Sedoheptulose 1,7-bisphosphate

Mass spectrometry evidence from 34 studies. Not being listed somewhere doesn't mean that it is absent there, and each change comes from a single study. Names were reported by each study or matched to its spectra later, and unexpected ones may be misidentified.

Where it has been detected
- infected red blood cells (Plasmodium falciparum with Homo sapiens) — 7 studies
- cultured cells (Synechococcus elongatus) — 4 studies
- frontal cortex (Mus musculus) — 2 studies
- cultured cells (Saccharomyces cerevisiae) — 2 studies
- larva (Danio rerio) — 1 study
- cultured cells (Escherichia coli) — 1 study
- prostate (Homo sapiens) — 1 study
- blood platelets (Homo sapiens) — 1 study
- red blood cells (Homo sapiens) — 1 study
- MIA PaCa-2 cells (Homo sapiens) — 1 study
- HEK293T cells (Homo sapiens) — 1 study
- A-498 cells (Homo sapiens) — 1 study
- UMRC-2 cells (Homo sapiens) — 1 study
- UMRC-6 cells (Homo sapiens) — 1 study
- HEK293 cells (Homo sapiens) — 1 study
- skeletal muscle (Mus musculus) — 1 study
- soft tissue sarcoma (Mus musculus) — 1 study
- podocytes (Mus musculus) — 1 study
- hematopoietic stem and progenitor cells (Mus musculus) — 1 study
- bone marrow-derived macrophages (Mus musculus) — 1 study
- CD8+ T cells (Mus musculus) — 1 study
- astrocytes (Mus musculus) — 1 study
- infected red blood cells (Plasmodium falciparum) — 1 study
- liver (Rattus norvegicus) — 1 study
- right atrium (Rattus norvegicus) — 1 study

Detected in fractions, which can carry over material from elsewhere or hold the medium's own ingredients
- cardiac fibroblasts, culture medium (Homo sapiens) — 1 study

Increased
- bone marrow-derived macrophages from mice, cultured with L929-conditioned medium; LPS priming and ATP stimulation vs untreated: 18-fold (n=4)
- OT-I CD8+ T cells from mouse spleen and lymph nodes, activated in culture with anti-CD3 and anti-CD28; GOT1 knockout vs wild type, activated for 24 h: 3.5-fold (n=3)
- activated CD8+ T cells from mouse spleen and lymph nodes, cultured in vitro; GOT1 knockout vs wild type, in serine-replete medium: 4.4-fold (n=3)
- activated CD8+ T cells from mouse spleen and lymph nodes, cultured in vitro; GOT1 knockout vs wild type, in serine-free medium: 2.1-fold (n=3)
- Synechococcus elongatus PCC 11802 cells grown in shake flasks; 1% CO2 vs ambient CO2: 9.2-fold (n=3)
- Synechococcus elongatus PCC 11801 cells grown at 1% CO2; OgdA/SsaD succinate-producing strain vs wild type: 1.9-fold (n=3)
- differentiated mouse podocyte cell line cells; Pgc1-alpha overexpression vs Tug1 knockdown alone: 40-fold (n=3)
- right atrial tissue of ex vivo Langendorff-perfused rat hearts; 25 min ischemia with 30 min reperfusion vs non-ischemic control: 1.6-fold (n=3)

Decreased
- activated CD8+ T cells from mouse spleen and lymph nodes, cultured in vitro; serine-free vs serine-replete medium, in GOT1 knockout cells: 1.8-fold (n=3)
- human HEK293T cells with reconstituted ChREBP-MLX; GPD1 overexpression vs GFP: 1.7-fold (n=3)
- magnetically purified Plasmodium falciparum 3D7 trophozoite-infected human red blood cells vs uninfected human red blood cells; P. falciparum-infected vs uninfected red blood cells, both untreated: 5.8-fold (n=3, technical repeats)
- differentiated mouse podocyte cell line cells; Tug1 knockdown vs pLKO control: 28-fold (n=3)